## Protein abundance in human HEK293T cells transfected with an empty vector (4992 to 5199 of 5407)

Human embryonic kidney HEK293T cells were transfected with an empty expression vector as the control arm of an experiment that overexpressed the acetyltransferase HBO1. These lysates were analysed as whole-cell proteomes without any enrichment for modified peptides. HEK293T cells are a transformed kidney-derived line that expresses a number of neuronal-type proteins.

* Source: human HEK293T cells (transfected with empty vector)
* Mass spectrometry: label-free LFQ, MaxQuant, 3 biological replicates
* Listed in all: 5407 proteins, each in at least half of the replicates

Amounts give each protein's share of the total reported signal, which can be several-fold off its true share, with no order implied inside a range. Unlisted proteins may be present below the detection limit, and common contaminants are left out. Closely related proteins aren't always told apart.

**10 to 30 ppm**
gene	name
ACTR5	Actin-related protein 5
ALAS1	5-aminolevulinate synthase, non-specific, mitochondrial
ANKRD50	Ankyrin repeat domain-containing protein 50
AP3M2	AP-3 complex subunit mu-2
APPL2	DCC-interacting protein 13-beta
ARNT	Aryl hydrocarbon receptor nuclear translocator
BECN1	Beclin-1
BTD	Biotinidase
C2orf69	Mitochondrial protein C2orf69
C3orf38	Uncharacterized protein C3orf38
CBX4	E3 SUMO-protein ligase CBX4
CCNY	Cyclin-Y
CDCA2	Cell division cycle-associated protein 2
CDK8/CDK19	Cyclin-dependent kinase 8
CENPE	Centromere-associated protein E
CENPT	Centromere protein T
CERS6	Ceramide synthase 6
CLK4	Dual specificity protein kinase CLK4
CNNM4	Metal transporter CNNM4
COQ8B	Atypical kinase COQ8B, mitochondrial
CRAT	Carnitine O-acetyltransferase
CRELD1	Protein disulfide isomerase CRELD1
CTIF	CBP80/20-dependent translation initiation factor
DGAT1	Diacylglycerol O-acyltransferase 1
DMAC2L	ATP synthase subunit s, mitochondrial
DUS1L	tRNA-dihydrouridine(16/17) synthase [NAD(P)(+)]-like
EBF3	Transcription factor COE3
EIF2AK4	eIF-2-alpha kinase GCN2
ELF1	ETS-related transcription factor Elf-1
ELL	RNA polymerase II elongation factor ELL
EP400	E1A-binding protein p400
EPHA4	Ephrin type-A receptor 4
ERAP1	Endoplasmic reticulum aminopeptidase 1
EXOC6B	Exocyst complex component 6B
EYA4	Protein phosphatase EYA4
FBXL12	F-box/LRR-repeat protein 12
FBXO4	F-box only protein 4
FBXW11/BTRC	F-box/WD repeat-containing protein 11
FIRRM	FIGNL1-interacting regulator of recombination and mitosis
FOXP1	Forkhead box protein P1
FRYL	Protein furry homolog-like
GALE	UDP-glucose 4-epimerase
GAMT	Guanidinoacetate N-methyltransferase
GEMIN8	Gem-associated protein 8
GNAO1	Guanine nucleotide-binding protein G(o) subunit alpha
GRK2	Beta-adrenergic receptor kinase 1
HAUS4	HAUS augmin-like complex subunit 4
HELB	DNA helicase B
HIC2	Hypermethylated in cancer 2 protein
HOXA5	Homeobox protein Hox-A5
IFT80	Intraflagellar transport protein 80 homolog
IGSF8	Immunoglobulin superfamily member 8
IQSEC1	IQ motif and SEC7 domain-containing protein 1
KDM6A/UTY	Lysine-specific demethylase 6A
KIF5C	Kinesin heavy chain isoform 5C
L3MBTL2	Lethal(3)malignant brain tumor-like protein 2
LACTB	Serine beta-lactamase-like protein LACTB, mitochondrial
LCMT2	tRNA wybutosine-synthesizing protein 4
LENG1	Leukocyte receptor cluster member 1
LRCH1	Leucine-rich repeat and calponin homology domain-containing protein 1
LRRC1	Leucine-rich repeat-containing protein 1
MAP1A	Microtubule-associated protein 1A
MAP3K2	Mitogen-activated protein kinase kinase kinase 2
MBD1	Methyl-CpG-binding domain protein 1
MCAM	Cell surface glycoprotein MUC18
MEF2D	Myocyte-specific enhancer factor 2D
METTL26	Methyltransferase-like 26
MGA	MAX gene-associated protein
MIB1	E3 ubiquitin-protein ligase MIB1
MLH1	DNA mismatch repair protein Mlh1
MMP24OS	Protein MMP24OS
MND1	Meiotic nuclear division protein 1 homolog
MPP7	MAGUK p55 subfamily member 7
NCOA6	Nuclear receptor coactivator 6
NFAT5	Nuclear factor of activated T-cells 5
NR2F2	COUP transcription factor 2
P3H3	Prolyl 3-hydroxylase 3
PANK2	Pantothenate kinase 2, mitochondrial
PCDH7	Protocadherin-7
PCTP	Phosphatidylcholine transfer protein
PDCL	Phosducin-like protein
PHF23	PHD finger protein 23
PHKA2	Phosphorylase b kinase regulatory subunit alpha, liver isoform
POMGNT2	Protein O-linked-mannose beta-1,4-N-acetylglucosaminyltransferase 2
POU3F2	POU domain, class 3, transcription factor 2
PSEN1	Presenilin-1
PSMC3IP	Homologous-pairing protein 2 homolog
RAB39A	Ras-related protein Rab-39A
RARS2	Probable arginine--tRNA ligase, mitochondrial
RCE1	CAAX prenyl protease 2
RCOR3	REST corepressor 3
RHOB	Rho-related GTP-binding protein RhoB
SCYL3	Protein-associating with the carboxyl-terminal domain of ezrin
SLC12A7	Solute carrier family 12 member 7
SLC7A6	Y+L amino acid transporter 2
SPAST	Spastin
SPECC1	Cytospin-B
STX10	Syntaxin-10
STYX	Serine/threonine/tyrosine-interacting protein
TAF5	Transcription initiation factor TFIID subunit 5
TFAP2A/TFAP2E/TFAP2B	Transcription factor AP-2-alpha
TIMM10B	Mitochondrial import inner membrane translocase subunit Tim10 B
TLR3	Toll-like receptor 3
TOM1L2	TOM1-like protein 2
TOR2A	Torsin-2A
TPBG	Trophoblast glycoprotein
TRAF3IP1	TRAF3-interacting protein 1
TRIM4	E3 ubiquitin-protein ligase TRIM4
USE1	Vesicle transport protein USE1
USP8	Ubiquitin carboxyl-terminal hydrolase 8
ZC2HC1A	Zinc finger C2HC domain-containing protein 1A
ZNF691	Zinc finger protein 691

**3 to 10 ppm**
gene name	protein name
ACAD8	Isobutyryl-CoA dehydrogenase, mitochondrial
ALKBH1	Nucleic acid dioxygenase ALKBH1
ANKRD13A	Ankyrin repeat domain-containing protein 13A
ARHGEF10	Rho guanine nucleotide exchange factor 10
ARHGEF12	Rho guanine nucleotide exchange factor 12
ARL13B	ADP-ribosylation factor-like protein 13B
ASPM	Abnormal spindle-like microcephaly-associated protein
ATP7A	Copper-transporting ATPase 1
BARGIN	Bargin
BCL11A	BCL11 transcription factor A
BUB1	Mitotic checkpoint serine/threonine-protein kinase BUB1
CACUL1	CDK2-associated and cullin domain-containing protein 1
CARMIL2	Capping protein, Arp2/3 and myosin-I linker protein 2
CBR3	Carbonyl reductase [NADPH] 3
CCP110	Centriolar coiled-coil protein of 110 kDa
CEP192	Centrosomal protein of 192 kDa
CNST	Consortin
CRABP2	Cellular retinoic acid-binding protein 2
CYB5R4	Cytochrome b5 reductase 4
CYHR1	Cysteine and histidine-rich protein 1
DAGLB	Diacylglycerol lipase-beta
DDX11L8/DDX12P/DDX11	Putative ATP-dependent DNA helicase DDX11-like protein 8
DESI2	Deubiquitinase DESI2
DHX35	Probable ATP-dependent RNA helicase DHX35
DOCK9	Dedicator of cytokinesis protein 9
DONSON	Protein downstream neighbor of Son
EFNA5	Ephrin-A5
EXO1	Exonuclease 1
FAM193B	Protein FAM193B
FHIP2A	FHF complex subunit HOOK interacting protein 2A
FOXP2	Forkhead box protein P2
GDAP2	Ganglioside-induced differentiation-associated protein 2
GID4	Glucose-induced degradation protein 4 homolog
HERC1	Probable E3 ubiquitin-protein ligase HERC1
HMG20B	SWI/SNF-related matrix-associated actin-dependent regulator of chromatin subfamily E member 1-related
HOXD13	Homeobox protein Hox-D13
ICE2	Little elongation complex subunit 2
IFT122	Intraflagellar transport protein 122 homolog
IFT140	Intraflagellar transport protein 140 homolog
IFT172	Intraflagellar transport protein 172 homolog
IFT46	Intraflagellar transport protein 46 homolog
IFT52	Intraflagellar transport protein 52 homolog
IQGAP3	Ras GTPase-activating-like protein IQGAP3
KIF18B	Kinesin-like protein KIF18B
KLHL13/KLHL9	Kelch-like protein 13
KLHL22	Kelch-like protein 22
LONP2	Lon protease homolog 2, peroxisomal
LRRC8C	Volume-regulated anion channel subunit LRRC8C
MANBA	Beta-mannosidase
MAPDA	N6-Methyl-AMP deaminase
MBIP	MAP3K12-binding inhibitory protein 1
MICU1	Calcium uptake protein 1, mitochondrial
MRS2	Magnesium transporter MRS2 homolog, mitochondrial
MT-ND1	NADH-ubiquinone oxidoreductase chain 1
NAT14	Probable N-acetyltransferase 14
NDUFB1	NADH dehydrogenase [ubiquinone] 1 beta subcomplex subunit 1
NHERF2	Na(+)/H(+) exchange regulatory cofactor NHE-RF2
NMT2	Glycylpeptide N-tetradecanoyltransferase 2
OS9	Protein OS-9
OXNAD1	Oxidoreductase NAD-binding domain-containing protein 1
PALM2AKAP2	PALM2-AKAP2 fusion protein
PODXL	Podocalyxin
POGLUT1	Protein O-glucosyltransferase 1
RAD17	Cell cycle checkpoint protein RAD17
RC3H1	Roquin-1
RCHY1	RING finger and CHY zinc finger domain-containing protein 1
RFLNB	Refilin-B
RFX3/RFX2	Transcription factor RFX3
RUSC1	AP-4 complex accessory subunit RUSC1
SCFD2	Sec1 family domain-containing protein 2
SGK3	Serine/threonine-protein kinase Sgk3
SHKBP1	SH3KBP1-binding protein 1
SIRT3	NAD-dependent protein deacetylase sirtuin-3, mitochondrial
SKP2	S-phase kinase-associated protein 2
SLC25A32	Solute carrier family 25 member 32
SLC25A40	Mitochondrial glutathione transporter SLC25A40
SNRK	SNF-related serine/threonine-protein kinase
SOS1	Son of sevenless homolog 1
STAG1	Cohesin subunit SA-1
SUFU	Suppressor of fused homolog
SURF1	Surfeit locus protein 1
TAF7	Transcription initiation factor TFIID subunit 7
TAPT1	Transmembrane anterior posterior transformation protein 1 homolog
TBC1D2B	TBC1 domain family member 2B
TFDP1	Transcription factor Dp-1
TMEM161A	Transmembrane protein 161A
TRAPPC2B/TRAPPC2	Trafficking protein particle complex subunit 2B
TTC8	Tetratricopeptide repeat protein 8
USP25	Ubiquitin carboxyl-terminal hydrolase 25
USP3	Ubiquitin carboxyl-terminal hydrolase 3
USP34	Ubiquitin carboxyl-terminal hydrolase 34
UXT	Protein UXT
WASHC2C	WASH complex subunit 2C
WDR37	WD repeat-containing protein 37
ZFP64	Zinc finger protein 64
ZMIZ2/ZMIZ1	Zinc finger MIZ domain-containing protein 2